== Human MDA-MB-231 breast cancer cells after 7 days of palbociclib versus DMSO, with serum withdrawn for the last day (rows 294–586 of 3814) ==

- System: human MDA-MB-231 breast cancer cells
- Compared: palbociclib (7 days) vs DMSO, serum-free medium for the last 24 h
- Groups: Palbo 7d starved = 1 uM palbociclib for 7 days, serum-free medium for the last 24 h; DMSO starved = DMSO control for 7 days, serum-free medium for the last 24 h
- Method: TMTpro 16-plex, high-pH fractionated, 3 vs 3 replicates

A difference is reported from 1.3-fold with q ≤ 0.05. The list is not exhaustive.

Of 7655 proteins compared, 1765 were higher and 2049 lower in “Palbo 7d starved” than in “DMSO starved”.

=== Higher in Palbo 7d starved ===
- CALU Calumenin | 2.3x, q=1e-07
- SERPINE1 Plasminogen activator inhibitor 1 | 2.3x, q=5e-06
- GLB1 Beta-galactosidase | 2.3x, q=7e-08
- WFS1 Wolframin | 2.3x, q=1e-07
- TPM1 Tropomyosin alpha-1 chain | 2.3x, q=7e-08
- KRT7 Keratin, type II cytoskeletal 7 | 2.3x, q=0.0006
- PEA15 Astrocytic phosphoprotein PEA-15 | 2.3x, q=0.0002
- MVD Diphosphomevalonate decarboxylase | 2.3x, q=4e-06
- D2HGDH D-2-hydroxyglutarate dehydrogenase, mitochondrial | 2.3x, q=2e-06
- PYROXD2 Pyridine nucleotide-disulfide oxidoreductase domain-containing protein 2 | 2.3x, q=2e-07
- PNMA2 Paraneoplastic antigen Ma2 | 2.3x, q=6e-07
- DECR2 Peroxisomal 2,4-dienoyl-CoA reductase [(3E)-enoyl-CoA-producing] | 2.3x, q=9e-08
- CD151 CD151 antigen | 2.3x, q=9e-06
- SDC3 Syndecan-3 | 2.3x, q=4e-07
- PLPP1 Phospholipid phosphatase 1 | 2.3x, q=2e-07
- TSC22D2 TSC22 domain family protein 2 | 2.3x, q=7e-08
- G6PD Glucose-6-phosphate 1-dehydrogenase | 2.3x, q=2e-06
- CRAT Carnitine O-acetyltransferase | 2.2x, q=1e-07
- SLC35F6 Solute carrier family 35 member F6 | 2.2x, q=7e-08
- NT5C2 Cytosolic purine 5'-nucleotidase | 2.2x, q=7e-08
- AMPD3 AMP deaminase 3 | 2.2x, q=4e-07
- GALNS N-acetylgalactosamine-6-sulfatase | 2.2x, q=1e-07
- MAP1LC3B Microtubule-associated protein 1 light chain 3 beta | 2.2x, q=1e-07
- RRAS2 Ras-related protein R-Ras2 | 2.2x, q=7e-08
- CLN5 Bis(monoacylglycero)phosphate synthase CLN5 | 2.2x, q=3e-07
- ACOT1 Acyl-coenzyme A thioesterase 1 | 2.2x, q=1e-07
- PRXL2A Peroxiredoxin-like 2A | 2.2x, q=7e-08
- MCAM Cell surface glycoprotein MUC18 | 2.2x, q=3e-06
- GUK1 Guanylate kinase | 2.2x, q=7e-08
- OAS2 2'-5'-oligoadenylate synthase 2 | 2.2x, q=2e-07
- SDC2 Syndecan-2 | 2.2x, q=3e-07
- IKBIP Inhibitor of nuclear factor kappa-B kinase-interacting protein | 2.2x, q=2e-07
- SLC39A13 Zinc transporter ZIP13 | 2.2x, q=7e-07
- DAB2 Disabled homolog 2 | 2.2x, q=8e-08
- SCP2 Sterol carrier protein 2 | 2.2x, q=3e-05
- SPANXA1 Sperm protein associated with the nucleus on the X chromosome A | 2.2x, q=9e-07
- CRELD1 Protein disulfide isomerase CRELD1 | 2.2x, q=7e-08
- LACTB Serine beta-lactamase-like protein LACTB, mitochondrial | 2.2x, q=8e-08
- CLDN1 Claudin-1 | 2.2x, q=1e-07
- CASP4 Caspase-4 | 2.2x, q=8e-08
- FN1 Fibronectin | 2.2x, q=8e-08
- HK1 Hexokinase-1 | 2.1x, q=4e-07
- ACAD10 Acyl-CoA dehydrogenase family member 10 | 2.1x, q=4e-07
- RBPMS RNA-binding protein with multiple splicing | 2.1x, q=1e-07
- PYGL Glycogen phosphorylase, liver form | 2.1x, q=2e-07
- HDHD2 Haloacid dehalogenase-like hydrolase domain-containing protein 2 | 2.1x, q=8e-08
- CARD16 Caspase recruitment domain-containing protein 16 | 2.1x, q=6e-06
- MAPRE3 Microtubule-associated protein RP/EB family member 3 | 2.1x, q=8e-08
- LGALS3BP Galectin-3-binding protein | 2.1x, q=9e-07
- PLBD2 Putative phospholipase B-like 2 | 2.1x, q=8e-08
- PRDX5 Peroxiredoxin-5, mitochondrial | 2.1x, q=0.0007
- ME1 NADP-dependent malic enzyme | 2.1x, q=1e-05
- PALM Paralemmin-1 | 2.1x, q=6e-07
- CD59 CD59 glycoprotein | 2.1x, q=8e-08
- PAM Peptidyl-glycine alpha-amidating monooxygenase | 2.1x, q=3e-07
- UXS1 UDP-glucuronic acid decarboxylase 1 | 2.1x, q=3e-07
- MXRA7 Matrix-remodeling-associated protein 7 | 2.1x, q=2e-07
- BDH1 D-beta-hydroxybutyrate dehydrogenase, mitochondrial | 2.1x, q=9e-08
- PCYOX1 Prenylcysteine oxidase 1 | 2.1x, q=2e-06
- AHNAK2 Protein AHNAK2 | 2.1x, q=2e-07
- SMPD1 Sphingomyelin phosphodiesterase | 2.1x, q=3e-07
- WIPI1 WD repeat domain phosphoinositide-interacting protein 1 | 2.1x, q=9e-08
- PTTG1IP Pituitary tumor-transforming gene 1 protein-interacting protein | 2.1x, q=0.003
- SERPINE2 Glia-derived nexin | 2.1x, q=4e-06
- GAA Lysosomal alpha-glucosidase | 2.1x, q=2e-07
- MAP2 Microtubule-associated protein 2 | 2.1x, q=2e-07
- TIMP2 Metalloproteinase inhibitor 2 | 2.1x, q=1e-07
- SLC2A3 Solute carrier family 2, facilitated glucose transporter member 3 | 2.1x, q=3e-07
- MYOF Myoferlin | 2.1x, q=3e-05
- STS Steryl-sulfatase | 2.1x, q=6e-07
- VAT1 Synaptic vesicle membrane protein VAT-1 homolog | 2.1x, q=1e-07
- ITGA3 Integrin alpha-3 | 2.1x, q=1e-07
- NXN Nucleoredoxin | 2.1x, q=1e-07
- P4HA1 Prolyl 4-hydroxylase subunit alpha-1 | 2.1x, q=2e-07
- FDPS Farnesyl pyrophosphate synthase | 2.1x, q=8e-07
- GGCX Vitamin K-dependent gamma-carboxylase | 2.1x, q=1e-07
- ICAM5 Intercellular adhesion molecule 5 | 2.1x, q=4e-07
- GNS N-acetylglucosamine-6-sulfatase | 2.1x, q=2e-07
- DDR1 Epithelial discoidin domain-containing receptor 1 | 2.1x, q=5e-06
- GRN Progranulin | 2.1x, q=1e-07
- CD47 Leukocyte surface antigen CD47 | 2.1x, q=6e-07
- TUFT1 Tuftelin | 2.1x, q=1e-07
- SQOR Sulfide:quinone oxidoreductase, mitochondrial | 2.1x, q=6e-07
- MAN1B1 Endoplasmic reticulum mannosyl-oligosaccharide 1,2-alpha-mannosidase | 2x, q=1e-07
- GINM1 Glycoprotein integral membrane protein 1 | 2x, q=2e-06
- UBL3 Ubiquitin-like protein 3 | 2x, q=3e-06
- PTPRS Receptor-type tyrosine-protein phosphatase S | 2x, q=1e-06
- RHBDF1 Inactive rhomboid protein 1 | 2x, q=3e-07
- BCAT2 Branched-chain-amino-acid aminotransferase, mitochondrial | 2x, q=1e-07
- RCN1 Reticulocalbin-1 | 2x, q=4e-07
- LDAF1 Lipid droplet assembly factor 1 | 2x, q=2e-07
- CYB5R3 NADH-cytochrome b5 reductase 3 | 2x, q=1e-07
- NIPSNAP1 Protein NipSnap homolog 1 | 2x, q=1e-05
- TST Thiosulfate sulfurtransferase | 2x, q=1e-07
- FAM114A1 Protein NOXP20 | 2x, q=9e-06
- TAP1 Antigen peptide transporter 1 | 2x, q=1e-07
- SERINC1 Serine incorporator 1 | 2x, q=2e-06
- CSF1 Macrophage colony-stimulating factor 1 | 2x, q=3e-07
- TSPAN8 Tetraspanin-8 | 2x, q=1e-07
- EREG Proepiregulin | 2x, q=4e-06
- FKBP9 Peptidyl-prolyl cis-trans isomerase FKBP9 | 2x, q=1e-05
- APP Amyloid-beta precursor protein | 2x, q=2e-06
- TMEM120A Transmembrane protein 120A | 2x, q=2e-07
- ECHS1 Enoyl-CoA hydratase, mitochondrial | 2x, q=1e-05
- RFTN1 Raftlin | 2x, q=1e-07
- PXDN Peroxidasin homolog | 2x, q=1e-07
- CTSA Lysosomal protective protein | 2x, q=1e-07
- RAI14 Ankycorbin | 2x, q=1e-07
- ENDOD1 Endonuclease domain-containing 1 protein | 2x, q=1e-07
- CTTN Src substrate cortactin | 2x, q=1e-07
- DTNA Dystrobrevin alpha | 2x, q=4e-07
- DHRS1 Dehydrogenase/reductase SDR family member 1 | 2x, q=1e-07
- FTH1 Ferritin heavy chain | 2x, q=0.0002
- SPANXC Sperm protein associated with the nucleus on the X chromosome C | 2x, q=1e-07
- IGSF8 Immunoglobulin superfamily member 8 | 2x, q=2e-06
- CASP1 Caspase-1 | 2x, q=2e-06
- COL5A1 Collagen alpha-1(V) chain | 2x, q=2e-07
- RETSAT All-trans-retinol 13,14-reductase | 2x, q=1e-07
- DNASE2 Deoxyribonuclease-2-alpha | 2x, q=1e-07
- MMAA Methylmalonic aciduria type A protein, mitochondrial | 2x, q=5e-07
- JUP Junction plakoglobin | 2x, q=2e-07
- EFHD1 EF-hand domain-containing protein D1 | 2x, q=1e-06
- WDR37 WD repeat-containing protein 37 | 2x, q=2e-07
- SHANK2 SH3 and multiple ankyrin repeat domains protein 2 | 2x, q=6e-06
- SH3BGRL Adapter SH3BGRL | 2x, q=4e-05
- GALC Galactocerebrosidase | 2x, q=1e-07
- SHFL Shiftless antiviral inhibitor of ribosomal frameshifting protein | 2x, q=2e-07
- PCYT2 Ethanolamine-phosphate cytidylyltransferase | 2x, q=1e-07
- NHLRC3 NHL repeat-containing protein 3 | 2x, q=2e-07
- RNASET2 Ribonuclease T2 | 2x, q=1e-07
- MFSD1 Lysosomal dipeptide transporter MFSD1 | 2x, q=2e-07
- GBA1 Lysosomal acid glucosylceramidase | 2x, q=1e-07
- ATP6V0A1 V-type proton ATPase 116 kDa subunit a 1 | 2x, q=1e-07
- HGSNAT Heparan-alpha-glucosaminide N-acetyltransferase | 2x, q=3e-07
- MYADM Myeloid-associated differentiation marker | 2x, q=2e-06
- TAPBP Tapasin | 2x, q=1e-07
- CCRL2 C-C chemokine receptor-like 2 | 2x, q=1e-07
- ACYP2 Acylphosphatase-2 | 2x, q=1e-07
- MRC2 C-type mannose receptor 2 | 2x, q=4e-07
- ECHDC1 Ethylmalonyl-CoA decarboxylase | 2x, q=1e-07
- TRPM4 Transient receptor potential cation channel subfamily M member 4 | 2x, q=3e-07
- FADS3 Fatty acid desaturase 3 | 2x, q=4e-07
- VPS41 Vacuolar protein sorting-associated protein 41 homolog | 2x, q=1e-07
- SLC38A7 Sodium-coupled neutral amino acid transporter 7 | 2x, q=2e-06
- MPV17 Mitochondrial inner membrane protein Mpv17 | 2x, q=1e-07
- CCPG1 Cell cycle progression protein 1 | 2x, q=2e-07
- CPEB2 Cytoplasmic polyadenylation element-binding protein 2 | 2x, q=2e-07

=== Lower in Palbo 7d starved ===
- ASNS Asparagine synthetase [glutamine-hydrolyzing] | 2.6x, q=2e-07
- UHRF1 E3 ubiquitin-protein ligase UHRF1 | 2.6x, q=4e-08
- HMGB3 High mobility group protein B3 | 2.6x, q=4e-08
- PTMA Prothymosin alpha | 2.6x, q=5e-05
- CCDC12 Coiled-coil domain-containing protein 12 | 2.6x, q=4e-08
- FAM111A Serine protease FAM111A | 2.6x, q=4e-08
- PCNA Proliferating cell nuclear antigen | 2.6x, q=2e-05
- S100A2 Protein S100-A2 | 2.6x, q=9e-07
- KIAA1143 Uncharacterized protein KIAA1143 | 2.6x, q=6e-08
- H2BC18 Histone H2B type 2-F | 2.5x, q=3e-07
- TFAP2C Transcription factor AP-2 gamma | 2.5x, q=7e-08
- SKP2 S-phase kinase-associated protein 2 | 2.5x, q=9e-08
- PRIM2 DNA primase large subunit | 2.5x, q=2e-07
- CMSS1 Protein CMSS1 | 2.5x, q=2e-07
- RNASEH2A Ribonuclease H2 subunit A | 2.5x, q=4e-08
- UCK2 Uridine-cytidine kinase 2 | 2.5x, q=7e-07
- FANCI Fanconi anemia group I protein | 2.5x, q=7e-08
- HMGN2 Non-histone chromosomal protein HMG-17 | 2.5x, q=2e-05
- FANCD2 Fanconi anemia group D2 protein | 2.5x, q=5e-08
- KIF20A Kinesin-like protein KIF20A | 2.5x, q=5e-08
- CCDC82 Coiled-coil domain-containing protein 82 | 2.5x, q=4e-08
- RAD51AP1 RAD51-associated protein 1 | 2.5x, q=5e-08
- NOM1 Nucleolar MIF4G domain-containing protein 1 | 2.5x, q=5e-08
- CASP8AP2 CASP8-associated protein 2 | 2.5x, q=4e-08
- VRK1 Serine/threonine-protein kinase VRK1 | 2.5x, q=7e-07
- GPATCH4 G patch domain-containing protein 4 | 2.5x, q=1e-07
- TCEA1 Transcription elongation factor A protein 1 | 2.5x, q=1e-07
- CENPQ Centromere protein Q | 2.5x, q=5e-08
- EMG1 Ribosomal RNA small subunit methyltransferase NEP1 | 2.5x, q=1e-07
- PIAS2 E3 SUMO-protein ligase PIAS2 | 2.5x, q=5e-07
- NCAPH Condensin complex subunit 2 | 2.5x, q=5e-08
- RRP15 RRP15-like protein | 2.5x, q=6e-07
- PARP2 Poly [ADP-ribose] polymerase 2 | 2.5x, q=6e-08
- RFC2 Replication factor C subunit 2 | 2.5x, q=5e-08
- SHCBP1 SHC SH2 domain-binding protein 1 | 2.5x, q=5e-08
- NCAPD2 Condensin complex subunit 1 | 2.5x, q=7e-08
- DDX55 ATP-dependent RNA helicase DDX55 | 2.5x, q=9e-08
- KIN DNA/RNA-binding protein KIN17 | 2.5x, q=7e-08
- NCAPG2 Condensin-2 complex subunit G2 | 2.5x, q=5e-08
- BAZ1B Tyrosine-protein kinase BAZ1B | 2.4x, q=5e-08
- SHISA2 Protein shisa-2 homolog | 2.4x, q=9e-05
- SOX9 Transcription factor SOX-9 | 2.4x, q=3e-07
- H2BC12L Histone H2B type F-S | 2.4x, q=4e-07
- RNASEH2C Ribonuclease H2 subunit C | 2.4x, q=1e-07
- SMC5 Structural maintenance of chromosomes protein 5 | 2.4x, q=9e-08
- ZNF706 Zinc finger protein 706 | 2.4x, q=4e-07
- NFATC2IP NFATC2-interacting protein | 2.4x, q=2e-07
- FKBP5 Peptidyl-prolyl cis-trans isomerase FKBP5 | 2.4x, q=5e-08
- PPAN Suppressor of SWI4 1 homolog | 2.4x, q=2e-07
- H2AC6 Histone H2A type 1-C | 2.4x, q=0.0001
- MND1 Meiotic nuclear division protein 1 homolog | 2.4x, q=1e-06
- TACC3 Transforming acidic coiled-coil-containing protein 3 | 2.4x, q=5e-08
- SP3 Transcription factor Sp3 | 2.4x, q=5e-08
- ESF1 ESF1 homolog | 2.4x, q=2e-07
- ASPM Abnormal spindle-like microcephaly-associated protein | 2.4x, q=5e-08
- UBR7 Putative E3 ubiquitin-protein ligase UBR7 | 2.4x, q=5e-08
- NKAPD1 Uncharacterized protein NKAPD1 | 2.4x, q=5e-07
- TMA16 Translation machinery-associated protein 16 | 2.4x, q=9e-08
- ZCCHC4 rRNA N(6)-adenosine-methyltransferase ZCCHC4 | 2.4x, q=5e-08
- KAT7 Histone acetyltransferase KAT7 | 2.4x, q=5e-08
- SMC4 Structural maintenance of chromosomes protein 4 | 2.4x, q=1e-07
- CDCA7L Cell division cycle-associated 7-like protein | 2.4x, q=1e-07
- SIRT1 NAD-dependent protein deacetylase sirtuin-1 | 2.4x, q=8e-08
- USP1 Ubiquitin carboxyl-terminal hydrolase 1 | 2.4x, q=7e-08
- DEK Protein DEK | 2.4x, q=5e-06
- ZNF830 Zinc finger protein 830 | 2.4x, q=6e-08
- SMARCA5 SWI/SNF-related matrix-associated actin-dependent regulator of chromatin subfamily A member 5 | 2.4x, q=1e-07
- VPS72 Vacuolar protein sorting-associated protein 72 homolog | 2.4x, q=1e-07
- AEBP2 Zinc finger protein AEBP2 | 2.4x, q=8e-08
- UBTF Nucleolar transcription factor 1 | 2.4x, q=8e-08
- TDP1 Tyrosyl-DNA phosphodiesterase 1 | 2.4x, q=1e-07
- QSER1 Glutamine and serine-rich protein 1 | 2.4x, q=7e-08
- SKA1 SKA complex subunit 1 | 2.4x, q=6e-07
- MIS18BP1 Mis18-binding protein 1 | 2.4x, q=7e-08
- POLA2 DNA polymerase alpha subunit B | 2.4x, q=6e-08
- KPNA2 Importin subunit alpha-1 | 2.4x, q=8e-08
- OBI1 ORC ubiquitin ligase 1 | 2.3x, q=5e-07
- CSPP1 Centrosome and spindle pole-associated protein 1 | 2.3x, q=6e-08
- CRIPT Cysteine-rich PDZ-binding protein | 2.3x, q=3e-07
- NCAPH2 Condensin-2 complex subunit H2 | 2.3x, q=8e-08
- WBP4 WW domain-binding protein 4 | 2.3x, q=8e-08
- PCIF1 mRNA (2'-O-methyladenosine-N(6)-)-methyltransferase | 2.3x, q=6e-08
- H2AC20 Histone H2A type 2-C | 2.3x, q=1e-05
- DDX18 ATP-dependent RNA helicase DDX18 | 2.3x, q=2e-07
- IRF7 Interferon regulatory factor 7 | 2.3x, q=6e-07
- MASTL Serine/threonine-protein kinase greatwall | 2.3x, q=6e-08
- RB1 Retinoblastoma-associated protein | 2.3x, q=6e-08
- LUC7L Putative RNA-binding protein Luc7-like 1 | 2.3x, q=2e-07
- SP2 Transcription factor Sp2 | 2.3x, q=6e-08
- FOXP1 Forkhead box protein P1 | 2.3x, q=6e-08
- SPOUT1 28S rRNA (uridine-N(3))-methyltransferase | 2.3x, q=4e-07
- STAG2 Cohesin subunit SA-2 | 2.3x, q=6e-08
- UTP14A U3 small nucleolar RNA-associated protein 14 homolog A | 2.3x, q=1e-07
- NSMCE3 Non-structural maintenance of chromosomes element 3 homolog | 2.3x, q=7e-08
- DNTTIP2 Deoxynucleotidyltransferase terminal-interacting protein 2 | 2.3x, q=6e-08
- KIF15 Kinesin-like protein KIF15 | 2.3x, q=7e-08
- METTL1 tRNA (guanine-N(7)-)-methyltransferase | 2.3x, q=8e-06
- RIOX2 Ribosomal oxygenase 2 | 2.3x, q=7e-07
- ZNF787 Zinc finger protein 787 | 2.3x, q=7e-08
- ZNF384 Zinc finger protein 384 | 2.3x, q=7e-07
- PNO1 RNA-binding protein PNO1 | 2.3x, q=2e-07
- LIN54 Protein lin-54 homolog | 2.3x, q=3e-07
- BUB1 Mitotic checkpoint serine/threonine-protein kinase BUB1 | 2.3x, q=7e-08
- MSH2 DNA mismatch repair protein Msh2 | 2.3x, q=7e-08
- MRGBP MRG/MORF4L-binding protein | 2.3x, q=1e-07
- ANP32E Acidic leucine-rich nuclear phosphoprotein 32 family member E | 2.3x, q=8e-08
- SP1 Transcription factor Sp1 | 2.3x, q=7e-08
- EXOSC6 Exosome complex component MTR3 | 2.3x, q=1e-07
- DHPS Deoxyhypusine synthase | 2.3x, q=7e-08
- EPCAM Epithelial cell adhesion molecule | 2.3x, q=6e-07
- SLBP Histone RNA hairpin-binding protein | 2.3x, q=2e-07
- SMNDC1 Survival of motor neuron-related-splicing factor 30 | 2.3x, q=7e-08
- RAD21 Double-strand-break repair protein rad21 homolog | 2.3x, q=7e-08
- RAD54B DNA repair and recombination protein RAD54B | 2.3x, q=7e-08
- BUD13 BUD13 homolog | 2.3x, q=2e-07
- MPHOSPH10 U3 small nucleolar ribonucleoprotein protein MPP10 | 2.3x, q=7e-08
- CHLSN Protein cholesin | 2.2x, q=3e-07
- DDX52 Probable ATP-dependent RNA helicase DDX52 | 2.2x, q=8e-07
- FUBP1 Far upstream element-binding protein 1 | 2.2x, q=3e-07
- YEATS4 YEATS domain-containing protein 4 | 2.2x, q=1e-07
- FANCA Fanconi anemia group A protein | 2.2x, q=6e-05
- MSH6 DNA mismatch repair protein Msh6 | 2.2x, q=9e-08
- CIT Citron Rho-interacting kinase | 2.2x, q=7e-08
- C19orf53 Leydig cell tumor 10 kDa protein homolog | 2.2x, q=3e-05
- NOL7 U3 small nucleolar RNA-associated protein NOL7 | 2.2x, q=7e-08
- TCF12 Transcription factor 12 | 2.2x, q=7e-08
- ORC6 Origin recognition complex subunit 6 | 2.2x, q=1e-07
- C1D Nuclear nucleic acid-binding protein C1D | 2.2x, q=2e-07
- SUZ12 Polycomb protein SUZ12 | 2.2x, q=7e-08
- ZCCHC8 Zinc finger CCHC domain-containing protein 8 | 2.2x, q=7e-08
- SMC2 Structural maintenance of chromosomes protein 2 | 2.2x, q=2e-07
- PLK1 Serine/threonine-protein kinase PLK1 | 2.2x, q=2e-07
- CRNKL1 Crooked neck-like protein 1 | 2.2x, q=7e-08
- TSR3 18S rRNA aminocarboxypropyltransferase | 2.2x, q=3e-07
- GALNT13 Polypeptide N-acetylgalactosaminyltransferase 13 | 2.2x, q=1e-06
- LBR Delta(14)-sterol reductase LBR | 2.2x, q=2e-07
- HDAC2 Histone deacetylase 2 | 2.2x, q=2e-07
- IQGAP3 Ras GTPase-activating-like protein IQGAP3 | 2.2x, q=8e-08
- HEXIM1 Protein HEXIM1 | 2.2x, q=2e-06
- KIF22 Kinesin-like protein KIF22 | 2.2x, q=7e-08
- NUMA1 Nuclear mitotic apparatus protein 1 | 2.2x, q=2e-07
- POLD1 DNA polymerase delta catalytic subunit | 2.2x, q=8e-08
- EXOSC10 Exosome complex component 10 | 2.2x, q=1e-07
- RTF2 Replication termination factor 2 | 2.2x, q=2e-07
- RBBP4 Histone-binding protein RBBP4 | 2.2x, q=1e-06
- NQO1 NAD(P)H dehydrogenase [quinone] 1 | 2.2x, q=7e-08